**KDSR (3-ketodihydrosphingosine reductase), Chlorocebus sabaeus [A0A0D9S019]**

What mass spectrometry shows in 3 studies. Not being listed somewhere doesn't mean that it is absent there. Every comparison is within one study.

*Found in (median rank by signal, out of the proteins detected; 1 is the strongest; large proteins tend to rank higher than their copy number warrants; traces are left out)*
  COS-7 cells; #3000 of 7900 (1 study)
  Vero E6 cells (Chlorocebus sabaeus with Severe acute respiratory syndrome coronavirus 2); #2600 of 5200 (2 studies, 2000 to 3100)
  Vero E6 cells; #2600 of 5100 (2 studies, 1900 to 3200)